== Saccharomyces cerevisiae PCK1 Phosphoenolpyruvate carboxykinase (ATP) [P10963] ==

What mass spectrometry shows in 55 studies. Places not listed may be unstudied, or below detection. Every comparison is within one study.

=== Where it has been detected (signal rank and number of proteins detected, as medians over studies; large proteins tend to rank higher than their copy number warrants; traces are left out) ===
meiotic cells | no. 7 of 2600 (1 study)
colonies | no. 47 of 2500 (1 study)
cultured cells | no. 420 of 2900 (39 studies, middle half 32 to 1400)
yeast bread (Triticum aestivum with Saccharomyces cerevisiae) | no. 550 of 1400 (1 study)

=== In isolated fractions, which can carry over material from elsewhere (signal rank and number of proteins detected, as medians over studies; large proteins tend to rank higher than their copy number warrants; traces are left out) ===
cultured cells, vacuoles | no. 190 of 1200 (3 studies, 140 to 400)
cultured cells, mitochondria | no. 450 of 3300 (2 studies, 420 to 480)

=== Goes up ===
Saccharomyces cerevisiae cells; stationary phase vs logarithmic phase, both in YPD medium: quantified only in YPD stationary (n=2)
glucose-limited chemostat cultures of Saccharomyces cerevisiae CEN.PK113-7D; two-compartment scale-down system with glucose gradients vs single well-mixed chemostat: 1.8-fold (n=18)
Saccharomyces cerevisiae anchor-away strain cells; 42 °C for 30 min vs 25 °C, Hsf1-depleted Msn2/4-deleted cells: 2.1-fold (n=3)
exponentially growing Saccharomyces cerevisiae W303 cells in YEPD medium at 25 °C; ubc4 deletion vs wild type: 1.7-fold (n=3)
Saccharomyces cerevisiae whole-cell lysates from liquid culture; Cdc48 C115S mutant vs wild type, at 48 h of growth: 3-fold (n=4)
Saccharomyces cerevisiae cells; ethanol vs glucose as carbon source, wild type: 560-fold (n=4)
whole cells of Saccharomyces cerevisiae strain BY4741; oleate vs glucose as carbon source: 150-fold (n=4)
haploid Saccharomyces cerevisiae cells grown in SCD medium; glucose starvation in SC medium for 20 h vs exponential growth in glucose medium: 17-fold (n=4)
haploid Saccharomyces cerevisiae cells grown in SCD medium; prior heat shock vs no heat shock, 1 h glucose starvation: 2.9-fold (n=4)
haploid Saccharomyces cerevisiae cells grown in SCD medium; prior heat shock vs no heat shock, 20 h glucose starvation: 3.8-fold (n=4)

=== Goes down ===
Saccharomyces cerevisiae chemostat cultures at dilution rate 0.2 per hour; nitrogen limitation (C/N 50) vs carbon limitation: 2.6-fold (n=2)
Saccharomyces cerevisiae chemostat cultures at dilution rate 0.2 per hour; nitrogen limitation (C/N 115) vs carbon limitation: 3-fold (n=2)
chromatin fraction of alpha-factor G1-arrested Saccharomyces cerevisiae cells; Zeocin vs untreated, in wild-type cells: 1.3-fold (n=3)
Saccharomyces cerevisiae cells; 30 min recovery vs YPE growth, wild type: 1.6-fold (n=3)
Saccharomyces cerevisiae cells; 2 h recovery vs YPE growth, wild type: 9.8-fold (n=3)
Saccharomyces cerevisiae cells grown on synthetic minimal glucose medium for 24 h; PMR1 deletion vs wild type: 2.3-fold (n=3)
haploid Saccharomyces cerevisiae cells grown in SCD medium; antimycin A vs no antimycin A, 20 h glucose starvation: 17-fold (n=4)

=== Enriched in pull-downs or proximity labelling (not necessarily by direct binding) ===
anti-FLAG pull-downs from Saccharomyces cerevisiae cells; Cdc48-FLAG pull-down vs untagged control, at 48 h of growth: 4.1-fold (n=4)
anti-HA pull-downs from Saccharomyces cerevisiae cells grown on ethanol; HA-Gid11 pull-down vs untagged control, cells grown on ethanol: 2.1-fold (n=4)
anti-FLAG pull-downs from lysed mitochondria of Saccharomyces cerevisiae; Phb2-FLAG pull-down vs untagged wild-type control, LDS elution: quantified only in Phb2-FLAG (n=3)

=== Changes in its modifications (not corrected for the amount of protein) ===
S330 phosphorylation (P10963): Saccharomyces cerevisiae cells grown in SD medium; 8 days of starvation vs exponential growth, both untreated: quantified only in day 8 untreated (n=3)
T444 and/or T447 phosphorylation (P10963): Saccharomyces cerevisiae cells grown in SD medium; 8 days of starvation vs exponential growth, both untreated: 71-fold higher (n=3)
T444 and/or T447 phosphorylation (P10963): Saccharomyces cerevisiae cells grown in SD medium; heat shock vs exponential growth, both untreated: 16-fold higher (n=3)